Title: Proteins co-purifying with tagged PP1-alpha from human HEK293 cells, compared with a GFP control pull-down

The PP1-alpha catalytic subunit (PPP1CA) was expressed with a Strep-HA tag from a single, doxycycline-inducible genomic site in HEK293 Flp-In T-REx cells and purified on Strep-Tactin beads. Co-purifying proteins were compared with pull-downs from cells expressing tagged GFP. PP1 is a serine/threonine phosphatase with little substrate specificity of its own, and it is steered to its targets by many regulatory subunits, most of which dock through a short RVxF motif. The ASPP proteins (ASPP1, ASPP2, iASPP) are among these regulators.

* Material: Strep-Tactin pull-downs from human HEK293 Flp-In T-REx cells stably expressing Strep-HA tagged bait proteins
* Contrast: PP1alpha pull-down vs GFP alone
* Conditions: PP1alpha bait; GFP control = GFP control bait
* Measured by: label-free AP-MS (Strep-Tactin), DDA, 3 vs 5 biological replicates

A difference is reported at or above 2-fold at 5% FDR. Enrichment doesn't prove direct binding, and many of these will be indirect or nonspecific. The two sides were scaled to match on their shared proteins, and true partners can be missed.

Of 947 proteins tested, 183 were enriched.

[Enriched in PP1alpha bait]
PPP1R2 (Protein phosphatase inhibitor 2): 22000×; PPP1R8 (Nuclear inhibitor of protein phosphatase 1): 17000×; PPP1R9B (Neurabin-2): 6700×; PPP1R7 (Protein phosphatase 1 regulatory subunit 7): 3500×; URI1 (Unconventional prefoldin RPB5 interactor 1): 2600×; PPP1R37 (Protein phosphatase 1 regulatory subunit 37): 1100×; SCRIB (Protein scribble homolog): 1100×; PPP1CA (Serine/threonine-protein phosphatase PP1-alpha catalytic subunit): 960×; PPP1R13L (RelA-associated inhibitor): 870×; YLPM1 (YLP motif-containing protein 1): 820×; RIF1 (Telomere-associated protein RIF1): 380×; PPP1R11 (E3 ubiquitin-protein ligase PPP1R11): 350×; POLR3A (DNA-directed RNA polymerase III subunit RPC1): 310×; PPP1R10 (Serine/threonine-protein phosphatase 1 regulatory subunit 10): 290×; PARD3 (Partitioning defective 3 homolog): 200×; RASSF8 (Ras association domain-containing protein 8): 160×; PPP1CB (Serine/threonine-protein phosphatase PP1-beta catalytic subunit): 110×; RPAP3 (RNA polymerase II-associated protein 3): 100×; ERBIN (Erbin): 100×; PPP1CC (Serine/threonine-protein phosphatase PP1-gamma catalytic subunit): 98×; DNAAF10 (Dynein axonemal assembly factor 10): 77×; PEAK1 (Inactive tyrosine-protein kinase PEAK1): 72×; POLR2E (DNA-directed RNA polymerases I, II, and III subunit RPABC1): 64×; WDR82 (WD repeat-containing protein 82): 51×; RUVBL1 (RuvB-like 1): 25×; PYGL (Glycogen phosphorylase, liver form): 24×; CPVL (Probable serine carboxypeptidase CPVL): 19×; RUVBL2 (RuvB-like 2): 18×; PEBP1 (Phosphatidylethanolamine-binding protein 1): 17×.
PFDN2 (Prefoldin subunit 2): 14×; UCHL1 (Ubiquitin carboxyl-terminal hydrolase isozyme L1): 11×; POLR2A (DNA-directed RNA polymerase II subunit RPB1): 11×; PCNA (Proliferating cell nuclear antigen): 10×; POLR2H (DNA-directed RNA polymerases I, II, and III subunit RPABC3): 9.6×; PRKCSH (Glucosidase 2 subunit beta): 9.5×; HSPH1 (Heat shock protein 105 kDa): 9.3×; CCT7 (T-complex protein 1 subunit eta): 9×; SET/SETSIP (Protein SET): 8.8×; CALR (Calreticulin): 8.2×; CKB (Creatine kinase B-type): 8.1×; ANP32A (Acidic leucine-rich nuclear phosphoprotein 32 family member A): 7.8×; GYS1 (Glycogen [starch] synthase, muscle): 7.6×; PPP1R12A (Protein phosphatase 1 regulatory subunit 12A): 7×; PGK1 (Phosphoglycerate kinase 1): 6.7×; TKT (Transketolase): 6.5×; YWHAE (14-3-3 protein epsilon): 6.2×; FKBP4 (Peptidyl-prolyl cis-trans isomerase FKBP4): 6.1×; ACTN4 (Alpha-actinin-4): 6.1×; AHCY (Adenosylhomocysteinase): 6×; UBR4 (E3 ubiquitin-protein ligase UBR4): 6×; CCT6A (T-complex protein 1 subunit zeta): 5.8×; CCT2 (T-complex protein 1 subunit beta): 5.8×; CCT5 (T-complex protein 1 subunit epsilon): 5.8×; DLD (Dihydrolipoyl dehydrogenase, mitochondrial): 5.7×; GPI (Glucose-6-phosphate isomerase): 5.5×; ALDOA (Fructose-bisphosphate aldolase A): 5.5×; ACTBL2 (Beta-actin-like protein 2): 5.3×; YWHAG (14-3-3 protein gamma): 5.3×.
UBA1 (Ubiquitin-like modifier-activating enzyme 1): 5.3×; STIP1 (Stress-induced-phosphoprotein 1): 5×; TCP1 (T-complex protein 1 subunit alpha): 5×; EIF5A/EIF5AL1 (Eukaryotic translation initiation factor 5A-1): 5×; PDIA4 (Protein disulfide-isomerase A4): 5×; GDI2 (Rab GDP dissociation inhibitor beta): 5×; CCT4 (T-complex protein 1 subunit delta): 4.8×; CFL1 (Cofilin-1): 4.6×; HSPA8 (Heat shock cognate 71 kDa protein): 4.6×; HUWE1 (E3 ubiquitin-protein ligase HUWE1): 4.5×; CCT3 (T-complex protein 1 subunit gamma): 4.5×; HSPA1B/HSPA1A (Heat shock 70 kDa protein 1B): 4.4×; TLN1 (Talin-1): 4.3×; PPA1 (Inorganic pyrophosphatase): 4.3×; HPRT1 (Hypoxanthine-guanine phosphoribosyltransferase): 4.3×; HINT1 (Adenosine 5'-monophosphoramidase HINT1): 4.3×; SSB (Lupus La protein): 4.2×; MDH1 (Malate dehydrogenase, cytoplasmic): 4.2×; PTGES3 (Prostaglandin E synthase 3): 4.1×; MDH2 (Malate dehydrogenase, mitochondrial): 4.1×; PGD (6-phosphogluconate dehydrogenase, decarboxylating): 4.1×; ENO1 (Alpha-enolase): 4.1×; LDHB (L-lactate dehydrogenase B chain): 3.9×; PRDX4 (Peroxiredoxin-4): 3.8×; PDCD5 (Programmed cell death protein 5): 3.8×; YWHAZ (14-3-3 protein zeta/delta): 3.8×; EEF2 (Elongation factor 2): 3.7×; PTMA (Prothymosin alpha): 3.6×; PARK7 (Parkinson disease protein 7): 3.5×.
POLR1A (DNA-directed RNA polymerase I subunit RPA1): 3.4×; HSP90AA1 (Heat shock protein HSP 90-alpha): 3.4×; UBA2 (SUMO-activating enzyme subunit 2): 3.4×; HSP90AB1 (Heat shock protein HSP 90-beta): 3.4×; ATIC (Bifunctional purine biosynthesis protein ATIC): 3.4×; NASP (Nuclear autoantigenic sperm protein): 3.4×; STRAP (Serine-threonine kinase receptor-associated protein): 3.3×; HSPA4 (Heat shock 70 kDa protein 4): 3.3×; MCM4 (DNA replication licensing factor MCM4): 3.3×; EIF4A1 (Eukaryotic initiation factor 4A-I): 3.2×; YWHAQ (14-3-3 protein theta): 3.2×; GSTO1 (Glutathione S-transferase omega-1): 3.2×; NAP1L1 (Nucleosome assembly protein 1-like 1): 3.2×; SHMT2 (Serine hydroxymethyltransferase, mitochondrial): 3.1×; MCM6 (DNA replication licensing factor MCM6): 3.1×; YWHAH (14-3-3 protein eta): 3×; ALDH7A1 (Alpha-aminoadipic semialdehyde dehydrogenase): 3×; GART (Trifunctional purine biosynthetic protein adenosine-3): 3×; LRRC47 (Leucine-rich repeat-containing protein 47): 3×; NME1 (Nucleoside diphosphate kinase A): 3×; PSMC3 (26S proteasome regulatory subunit 6A): 3×; PSMA5 (Proteasome subunit alpha type-5): 2.9×; CCT8 (T-complex protein 1 subunit theta): 2.9×; HSD17B10 (3-hydroxyacyl-CoA dehydrogenase type-2): 2.9×; PPP2R2A (Serine/threonine-protein phosphatase 2A 55 kDa regulatory subunit B alpha isoform): 2.9×; TALDO1 (Transaldolase): 2.9×; OAT (Ornithine aminotransferase, mitochondrial): 2.9×; CAD (Multifunctional protein CAD): 2.9×; HSPA4L (Heat shock 70 kDa protein 4L): 2.8×.
YWHAB (14-3-3 protein beta/alpha): 2.8×; EEF1B2 (Elongation factor 1-beta): 2.8×; MYL12A/MYL12B/MYL9 (Myosin regulatory light chain 12A): 2.7×; HSPA5 (Endoplasmic reticulum chaperone BiP): 2.7×; TBCA (Tubulin-specific chaperone A): 2.6×; RPL9 (Large ribosomal subunit protein uL6): 2.6×; TPM3 (Tropomyosin alpha-3 chain): 2.6×; SDHA (Succinate dehydrogenase [ubiquinone] flavoprotein subunit, mitochondrial): 2.6×; CDK1 (Cyclin-dependent kinase 1): 2.6×; TPM4 (Tropomyosin alpha-4 chain): 2.5×; PSMC6 (26S proteasome regulatory subunit 10B): 2.5×; ANXA5 (Annexin A5): 2.5×; TUFM (Elongation factor Tu, mitochondrial): 2.4×; PSMA7 (Proteasome subunit alpha type-7): 2.4×; AIFM1 (Apoptosis-inducing factor 1, mitochondrial): 2.4×; PGAM1 (Phosphoglycerate mutase 1): 2.4×; LTA4H (Leukotriene A-4 hydrolase): 2.4×; HSPA9 (Stress-70 protein, mitochondrial): 2.3×; PSMA6 (Proteasome subunit alpha type-6): 2.3×; EIF3I (Eukaryotic translation initiation factor 3 subunit I): 2.3×; MAD2L1 (Mitotic spindle assembly checkpoint protein MAD2A): 2.2×; GLO1 (Lactoylglutathione lyase): 2.2×; VCP (Transitional endoplasmic reticulum ATPase): 2.2×; PSMB4 (Proteasome subunit beta type-4): 2.2×; RRP1B (Ribosomal RNA processing protein 1 homolog B): 2.1×; FLNB (Filamin-B): 2.1×; PRMT1 (Protein arginine N-methyltransferase 1): 2×.

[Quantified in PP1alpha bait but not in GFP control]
PPP1R13B (Apoptosis-stimulating of p53 protein 1): 3/3 replicates; PPP1R18 (Phostensin): 3/3 replicates; ADISSP (Adipose-secreted signaling protein): 3/3 replicates; PPP1R9A (Neurabin-1): 3/3 replicates; TPRN (Taperin): 3/3 replicates; RASSF7 (Ras association domain-containing protein 7): 3/3 replicates; PPP1R3D (Protein phosphatase 1 regulatory subunit 3D): 3/3 replicates; UXT (Protein UXT): 3/3 replicates; SHOC2 (Leucine-rich repeat protein SHOC-2): 3/3 replicates; PFDN6 (Prefoldin subunit 6): 3/3 replicates; ASDURF (ASNSD1 upstream open reading frame protein): 3/3 replicates; PIH1D1 (PIH1 domain-containing protein 1): 3/3 replicates; PPP1R15B (Protein phosphatase 1 regulatory subunit 15B): 3/3 replicates; KNL1 (Outer kinetochore KNL1 complex subunit KNL1): 3/3 replicates; ZFYVE9 (Zinc finger FYVE domain-containing protein 9): 3/3 replicates.
KIF18A (Kinesin-like protein KIF18A): 3/3 replicates; ZFYVE16 (Zinc finger FYVE domain-containing protein 16): 3/3 replicates; RPL34 (Large ribosomal subunit protein eL34): 3/3 replicates; PPP1R3B (Protein phosphatase 1 regulatory subunit 3B): 3/3 replicates; CNST (Consortin): 3/3 replicates; KCTD20 (BTB/POZ domain-containing protein KCTD20): 3/3 replicates; ARHGDIA (Rho GDP-dissociation inhibitor 1): 3/3 replicates; CSRNP2 (Cysteine/serine-rich nuclear protein 2): 3/3 replicates; CDCA2 (Cell division cycle-associated protein 2): 3/3 replicates; KIFBP (KIF-binding protein): 3/3 replicates; DDT/DDTL (D-dopachrome decarboxylase): 3/3 replicates; CDO1 (Cysteine dioxygenase type 1): 3/3 replicates; GYG1 (Glycogenin-1): 3/3 replicates; TUBB8 (Tubulin beta-8 chain): 3/3 replicates; PPP1R3E (Protein phosphatase 1 regulatory subunit 3E): 3/3 replicates.
C1QBP (Complement component 1 Q subcomponent-binding protein, mitochondrial): 3/3 replicates; PSAT1 (Phosphoserine aminotransferase): 3/3 replicates; PYGB (Glycogen phosphorylase, brain form): 3/3 replicates; ANXA6 (Annexin A6): 3/3 replicates; PPP2CA/PPP2CB (Serine/threonine-protein phosphatase 2A catalytic subunit alpha isoform): 3/3 replicates; CYB5B (Cytochrome b5 type B): 3/3 replicates; VBP1 (Prefoldin subunit 3): 3/3 replicates; ACAA2 (3-ketoacyl-CoA thiolase, mitochondrial): 3/3 replicates; BOLA2 (BolA-like protein 2): 3/3 replicates; TIMM13 (Mitochondrial import inner membrane translocase subunit Tim13): 3/3 replicates.

Known PP1 regulatory subunits dominate the list: inhibitor-2 (PPP1R2), NIPP1 (PPP1R8), SDS22 (PPP1R7), neurabins, PNUTS (PPP1R10), RIF1, YLPM1, SHOC2 and PPP1R15B, together with iASPP and ASPP1 and the ASPP-associated proteins RASSF7, RASSF8, PARD3, SCRIB and ERBIN. URI1 appears with RUVBL1, RUVBL2, RPAP3, PIH1D1, UXT and prefoldin 6, which are components of the URI prefoldin-like and R2TP chaperone assemblies known to bind PP1. Endogenous PP1-beta and PP1-gamma also co-purify, and the PPP1CA signal includes the tagged bait itself.